# Proteome of Saccharomyces cerevisiae strain YSy764 versus wild-type BY4741 in SC medium

Strain YSy764 and the wild-type BY4741 strain were grown to mid-log phase in synthetic complete medium and compared by label-free proteomics of whole cells. YSy764 comes from a study that swapped essential yeast genes for synonymously recoded versions using fewer alanine codons. Its exact set of recoded genes is not given.

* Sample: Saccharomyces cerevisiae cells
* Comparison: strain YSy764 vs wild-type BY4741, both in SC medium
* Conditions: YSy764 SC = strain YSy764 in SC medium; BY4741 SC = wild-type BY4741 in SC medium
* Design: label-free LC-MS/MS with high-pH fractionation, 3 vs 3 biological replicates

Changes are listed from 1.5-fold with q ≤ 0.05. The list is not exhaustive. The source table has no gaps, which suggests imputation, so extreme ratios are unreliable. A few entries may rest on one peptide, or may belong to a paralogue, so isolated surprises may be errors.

Of 5687 proteins compared, 22 were higher and 28 lower in “YSy764 SC” than in “BY4741 SC”.

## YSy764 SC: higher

| gene name | protein name | fold | q |
| --- | --- | --- | --- |
| YAT1_1 | Carnitine O-acetyltransferase yat1 | 8.8× | 0.02 |
| NAB2_2 | mRNA-binding protein nab2 | 5.7× | 5e-05 |
| NAB2 | Nuclear polyadenylated RNA-binding protein NAB2 | 5.5× | 5e-05 |
| CYB2 | L-lactate dehydrogenase (cytochrome) | 4.5× | 0.0003 |
| PSE1 | Importin subunit beta-3 | 2.7× | 5e-05 |
| VIN7_9353 | Pse1p | 2.7× | 0.0002 |
| PTR2 | Peptide transporter PTR2 | 2.4× | 0.004 |
| COQ9 | Ubiquinone biosynthesis protein COQ9, mitochondrial | 2.2× | 0.009 |
| YDR222W | SVF1-like protein YDR222W | 2.1× | 0.007 |
| NDE2 | External NADH-ubiquinone oxidoreductase 2, mitochondrial | 2× | 0.04 |
| COQ4 | Ubiquinone biosynthesis protein COQ4, mitochondrial | 1.9× | 0.006 |
| SUA5 | Threonylcarbamoyl-AMP synthase | 1.8× | 0.006 |
| CAT5 | 5-demethoxyubiquinone hydroxylase, mitochondrial | 1.8× | 0.04 |
| CIA1 | Cytosolic iron-sulfur protein assembly protein 1 | 1.7× | 0.02 |
| AFG2_2 | AAA+-type ATPase | 1.7× | 0.005 |
| HBT1 | Protein HBT1 | 1.6× | 0.03 |
| COQ3 | Ubiquinone biosynthesis O-methyltransferase, mitochondrial | 1.6× | 0.01 |
| SPP41_2 | DUF3020 super | 1.6× | 0.05 |
| COQ6 | Ubiquinone biosynthesis monooxygenase COQ6, mitochondrial | 1.6× | 0.004 |
| AFG2 | ATPase family gene 2 protein | 1.6× | 0.004 |
| ROK1 | ATP-dependent RNA helicase ROK1 | 1.6× | 0.009 |
| LAS17 | Proline-rich protein LAS17 | 1.5× | 0.01 |

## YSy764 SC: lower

| gene | description | fold | q |
| --- | --- | --- | --- |
| SNZ1 | Pyridoxal 5'-phosphate synthase subunit SNZ1 | 4.5× | 0.002 |
| TY1B-NL1 | Transposon Ty1-NL1 Gag-Pol polyprotein | 3.9× | 0.002 |
| YPR172W | Pyridoxamine 5'-phosphate oxidase homolog | 3.1× | 0.0003 |
| YNR034W-A | Uncharacterized protein YNR034W-A | 3× | 0.01 |
| ABZ2 | Aminodeoxychorismate lyase | 2.7× | 0.002 |
| AWRI1631_21600 | YBR072Wp-like protein | 2.6× | 0.02 |
| HSP26 | Hsp26p | 2.4× | 0.04 |
| AIM17 | Probable oxidoreductase AIM17 | 2.4× | 0.0002 |
| BAT2 | Branched-chain-amino-acid aminotransferase, cytosolic | 2.3× | 0.004 |
| ERR2 | phosphopyruvate hydratase | 2.2× | 0.004 |
| YHB1_1 | nitric oxide dioxygenase | 2.1× | 0.05 |
| PDR5_2 | ATP-binding cassette multidrug transporter pdr5 | 2× | 0.006 |
| SNZ3 | Probable pyridoxal 5'-phosphate synthase subunit SNZ3 | 1.9× | 0.001 |
| TY1B-BL | Transposon Ty1-BL Gag-Pol polyprotein | 1.8× | 0.001 |
| MMS1_5 | Methyl methanesulfonate sensitivity-protein | 1.8× | 0.03 |
| YHR033W | Uncharacterized protein YHR033W | 1.8× | 0.01 |
| DCS2_2 | 5'-(N(7)-methyl 5'-triphosphoguanosine)-(mRNA) diphosphatase | 1.7× | 0.009 |
| AFG3 | Mitochondrial inner membrane m-AAA protease component YTA10 | 1.7× | 0.008 |
| PMT5 | Dolichyl-phosphate-mannose--protein mannosyltransferase 5 | 1.7× | 0.04 |
| VIN7_9690 | YNR036C-like protein | 1.7× | 0.02 |
| TSA2 | Peroxiredoxin TSA2 | 1.6× | 0.02 |
| TY1B-PR3 | Transposon Ty1-PR3 Gag-Pol polyprotein | 1.6× | 0.005 |
| TY2B-DR1 | Transposon Ty2-DR1 Gag-Pol polyprotein | 1.6× | 0.003 |
| BNA7_2 | Kynurenine formamidase | 1.6× | 0.05 |
| FUI1 | Uridine permease | 1.5× | 0.02 |
| AQR1 | Probable transporter AQR1 | 1.5× | 0.03 |
| YPT32 | GTP-binding protein YPT32/YPT11 | 1.5× | 0.01 |
| PSF3 | DNA replication complex GINS protein PSF3 | 1.5× | 0.04 |

Several of the most increased proteins, including NAB2, PSE1, CIA1, ROK1 and AFG2, are encoded by essential genes. Their change could reflect altered expression of recoded copies, but which genes were recoded in this strain is not stated. The ubiquinone biosynthesis enzymes COQ3, COQ4, COQ6, COQ9 and CAT5 rise together, while pyridoxal phosphate synthase SNZ1 and several Ty transposon polyproteins fall.